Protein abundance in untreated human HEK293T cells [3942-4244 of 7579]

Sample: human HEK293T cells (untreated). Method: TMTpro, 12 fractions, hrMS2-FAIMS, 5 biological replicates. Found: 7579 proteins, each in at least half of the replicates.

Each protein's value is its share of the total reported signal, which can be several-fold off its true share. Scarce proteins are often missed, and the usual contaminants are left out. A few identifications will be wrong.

3942. SZRD1  41 ppm
3943. TLE1  41 ppm
3944. ZNF281  41 ppm
3945. DYNC1LI2  41 ppm
3946. PTPN12  41 ppm
3947. FKBP2  41 ppm
3948. KIF16B  41 ppm
3949. NKIRAS2  41 ppm
3950. CDKN2AIP  41 ppm
3951. RNASEH2B  41 ppm
3952. MAP2K6  41 ppm
3953. RC3H1  41 ppm
3954. COG7  41 ppm
3955. DHTKD1  41 ppm
3956. TCF25  41 ppm
3957. PTPRS  41 ppm
3958. MT-CO2  41 ppm
3959. COMMD8  41 ppm
3960. ACSL3  41 ppm
3961. PARG  41 ppm
3962. RXRB  41 ppm
3963. ACOT9  41 ppm
3964. ZCCHC3  41 ppm
3965. CASP6  41 ppm
3966. NIPSNAP3A  41 ppm
3967. SNX7  41 ppm
3968. CAPN7  41 ppm
3969. CRELD2  41 ppm
3970. MYO5A  41 ppm
3971. IDI1  41 ppm
3972. MOCS2  41 ppm
3973. ATP5IF1  41 ppm
3974. SUMO2  40 ppm
3975. MAPK14  40 ppm
3976. PYROXD1  40 ppm
3977. LIN37  40 ppm
3978. GPATCH2  40 ppm
3979. GMEB2  40 ppm
3980. RASSF1  40 ppm
3981. NAGK  40 ppm
3982. ANAPC16  40 ppm
3983. EXOC6  40 ppm
3984. CCP110  40 ppm
3985. ARHGAP10  40 ppm
3986. FDX1  40 ppm
3987. CNOT9  40 ppm
3988. DYNC2I2  40 ppm
3989. CYP51A1  40 ppm
3990. GPCPD1  40 ppm
3991. TOMM5  40 ppm
3992. JUND  40 ppm
3993. TBC1D10B  40 ppm
3994. RAVER2  40 ppm
3995. NRROS  40 ppm
3996. PBX2  40 ppm
3997. VPS13D  40 ppm
3998. GCA  40 ppm
3999. NECTIN2  40 ppm
4000. TRAPPC12  40 ppm
4001. KDM2B  40 ppm
4002. XPC  40 ppm
4003. RDH14  40 ppm
4004. CBX8  40 ppm
4005. FCHO2  40 ppm
4006. COX7A2  40 ppm
4007. NTMT1  40 ppm
4008. ZCCHC17  40 ppm
4009. LIX1L  40 ppm
4010. CLNS1A  40 ppm
4011. POLR2G  40 ppm
4012. RNF123  40 ppm
4013. PCGF2  40 ppm
4014. ZZEF1  40 ppm
4015. TSEN54  40 ppm
4016. ANAPC2  40 ppm
4017. NGLY1  40 ppm
4018. SBF1  40 ppm
4019. RPL37  40 ppm
4020. SECISBP2  40 ppm
4021. NGRN  40 ppm
4022. DERPC  40 ppm
4023. Q6ZSR9 Uncharacterized protein FLJ45252  40 ppm
4024. STK25  40 ppm
4025. RPP38  39 ppm
4026. C2orf69  39 ppm
4027. FAM98B  39 ppm
4028. CCDC14  39 ppm
4029. ORC4  39 ppm
4030. USP33  39 ppm
4031. MED13  39 ppm
4032. LACTB  39 ppm
4033. CYTH2  39 ppm
4034. MPHOSPH9  39 ppm
4035. INTS6  39 ppm
4036. MRPL50  39 ppm
4037. SAMM50  39 ppm
4038. STOM  39 ppm
4039. EIF3K  39 ppm
4040. ACSL1  39 ppm
4041. RFX5  39 ppm
4042. ARFIP2  39 ppm
4043. ALCAM  39 ppm
4044. SMG7  39 ppm
4045. TM9SF2  39 ppm
4046. TMEM126A  39 ppm
4047. RUFY3  39 ppm
4048. BRIP1  39 ppm
4049. SKA3  39 ppm
4050. BLZF1  39 ppm
4051. MGAT1  39 ppm
4052. SKI  39 ppm
4053. PDIA5  39 ppm
4054. ATG13  39 ppm
4055. GFUS  39 ppm
4056. TRAPPC6B  39 ppm
4057. APLP2  39 ppm
4058. GON4L  39 ppm
4059. ANKRD54  39 ppm
4060. PHYH  39 ppm
4061. GTF2H2  39 ppm
4062. SLC25A22  39 ppm
4063. UCKL1  39 ppm
4064. SAP30  39 ppm
4065. NPTN  39 ppm
4066. IFT172  39 ppm
4067. SNAPC3  39 ppm
4068. TRIM9  39 ppm
4069. PRDM16  39 ppm
4070. HSF1  39 ppm
4071. SMARCAL1  39 ppm
4072. PIH1D1  39 ppm
4073. PPP4C  39 ppm
4074. PRKCZ  39 ppm
4075. PISD  39 ppm
4076. TRUB2  39 ppm
4077. FBXO28  38 ppm
4078. PTMA  38 ppm
4079. RPP40  38 ppm
4080. DYNLL1  38 ppm
4081. VPS33A  38 ppm
4082. EN2  38 ppm
4083. SIMC1  38 ppm
4084. CARMIL2  38 ppm
4085. PPP6C  38 ppm
4086. STRIP1  38 ppm
4087. DDHD2  38 ppm
4088. HELZ  38 ppm
4089. APOOL  38 ppm
4090. TPRN  38 ppm
4091. GTF2H3  38 ppm
4092. GK  38 ppm
4093. SMN1  38 ppm
4094. TFAP2A  38 ppm
4095. CD55  38 ppm
4096. PKP4  38 ppm
4097. XIAP  38 ppm
4098. PFKFB2  38 ppm
4099. ARHGEF18  38 ppm
4100. HTRA2  38 ppm
4101. FAM117B  38 ppm
4102. CLN5  38 ppm
4103. MRPL3  38 ppm
4104. DNAH7  38 ppm
4105. XPO4  38 ppm
4106. MED14  38 ppm
4107. CAND2  38 ppm
4108. DCP1B  38 ppm
4109. RLIM  38 ppm
4110. MAST2  38 ppm
4111. MKNK1  38 ppm
4112. TSC2  38 ppm
4113. ITGA2  38 ppm
4114. IFT56  38 ppm
4115. RHOB  38 ppm
4116. JMJD1C  38 ppm
4117. FHIP2A  38 ppm
4118. WNK3  38 ppm
4119. CREB5  38 ppm
4120. MTG1  38 ppm
4121. RPP25  38 ppm
4122. APP  38 ppm
4123. TXNRD2  38 ppm
4124. IQSEC1  38 ppm
4125. PDE6D  38 ppm
4126. ISCU  38 ppm
4127. PTPA  38 ppm
4128. CSNK1E  38 ppm
4129. BRD9  38 ppm
4130. ROMO1  38 ppm
4131. MSI2  38 ppm
4132. SARS2  38 ppm
4133. PLEKHM2  38 ppm
4134. PGRMC2  38 ppm
4135. BRCA2  37 ppm
4136. HAUS5  37 ppm
4137. NAA80  37 ppm
4138. RIPK2  37 ppm
4139. MAVS  37 ppm
4140. FUCA1  37 ppm
4141. ZNF800  37 ppm
4142. COPS8  37 ppm
4143. CEP128  37 ppm
4144. NDUFA13  37 ppm
4145. RFWD3  37 ppm
4146. MLF1  37 ppm
4147. R3HCC1L  37 ppm
4148. GTF2H4  37 ppm
4149. REST  37 ppm
4150. DOP1A  37 ppm
4151. CDCA8  37 ppm
4152. GLMN  37 ppm
4153. ADISSP  37 ppm
4154. ERI3  37 ppm
4155. VPS50  37 ppm
4156. MCRS1  37 ppm
4157. SEPTIN6  37 ppm
4158. WDR41  37 ppm
4159. PARD6B  37 ppm
4160. BCKDHA  37 ppm
4161. MTERF3  37 ppm
4162. CPNE2  37 ppm
4163. RELCH  37 ppm
4164. PRKAB1  37 ppm
4165. TWNK  37 ppm
4166. LARP1B  37 ppm
4167. NFATC2IP  37 ppm
4168. MAP4K4  37 ppm
4169. C8orf33  37 ppm
4170. PEX1  37 ppm
4171. QTRT2  37 ppm
4172. LZTS2  37 ppm
4173. BAZ2B  37 ppm
4174. WDCP  37 ppm
4175. RABL3  37 ppm
4176. HSD17B11  37 ppm
4177. KPNA3  37 ppm
4178. USP8  37 ppm
4179. MAU2  37 ppm
4180. CDK16  37 ppm
4181. SMG1  37 ppm
4182. ATP6V0D1  37 ppm
4183. WASH2P  37 ppm
4184. L1RE1  37 ppm
4185. KLF16  37 ppm
4186. ACAD11  36 ppm
4187. OSTF1  36 ppm
4188. GORASP2  36 ppm
4189. ARHGAP11A  36 ppm
4190. SIPA1L3  36 ppm
4191. JPH1  36 ppm
4192. PPP1R9B  36 ppm
4193. RCC1L  36 ppm
4194. TULP3  36 ppm
4195. TRAF6  36 ppm
4196. SNX3  36 ppm
4197. HPCAL1  36 ppm
4198. PSME2  36 ppm
4199. NMNAT1  36 ppm
4200. BDP1  36 ppm
4201. C19orf47  36 ppm
4202. POLR3G  36 ppm
4203. NQO2  36 ppm
4204. TTF1  36 ppm
4205. HAUS3  36 ppm
4206. ADPGK  36 ppm
4207. NDUFAB1  36 ppm
4208. ATG2A  36 ppm
4209. SEPTIN5  36 ppm
4210. CASP8AP2  36 ppm
4211. RAB21  36 ppm
4212. FIBP  36 ppm
4213. PIMREG  36 ppm
4214. EIF2B2  36 ppm
4215. FRA10AC1  36 ppm
4216. ATP6V1F  36 ppm
4217. RFX7  36 ppm
4218. COASY  36 ppm
4219. YJU2  36 ppm
4220. COG5  36 ppm
4221. SMG5  36 ppm
4222. RNF10  36 ppm
4223. DNA2  36 ppm
4224. COX7A2L  36 ppm
4225. WARS2  36 ppm
4226. ITGA6  36 ppm
4227. HLA-C  36 ppm
4228. ATL3  36 ppm
4229. SCAMP4  36 ppm
4230. MED18  36 ppm
4231. BLOC1S3  36 ppm
4232. KAT8  36 ppm
4233. TIMM10B  36 ppm
4234. LRRC59  36 ppm
4235. VTI1A  36 ppm
4236. KDM4B  35 ppm
4237. HMOX1  35 ppm
4238. QDPR  35 ppm
4239. AAGAB  35 ppm
4240. PGGT1B  35 ppm
4241. ZFYVE1  35 ppm
4242. TRIM32  35 ppm
4243. WDSUB1  35 ppm
4244. TICAM2  35 ppm